# Streptomyces coelicolor SCO0198 UspA domain-containing protein

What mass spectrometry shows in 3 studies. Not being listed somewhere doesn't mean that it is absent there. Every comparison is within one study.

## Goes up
- 41 h vs 29 h after inoculation (after vs before phosphate depletion) — mycelium of Streptomyces coelicolor M145 from batch fermentations — 2.7× (n=3)
- 65 h vs 33 h after inoculation (after vs before phosphate depletion) — mycelium of Streptomyces coelicolor M1152 from batch fermentations — 3× (n=3)
- strain 2H1I vs wild type — Streptomyces coelicolor colonies grown on SFM agar — 6.1× (n=3)
- strain 8H1B vs wild type — Streptomyces coelicolor colonies grown on SFM agar — 8.1× (n=3)
- strain 9H1B vs wild type — Streptomyces coelicolor colonies grown on SFM agar — 8.7× (n=3)

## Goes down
- atrA overexpression vs empty vector, both in scbA deletion strain, 27 h — Streptomyces coelicolor A3(2) scbA deletion strains grown on solid 79NG medium — 14× (n=3)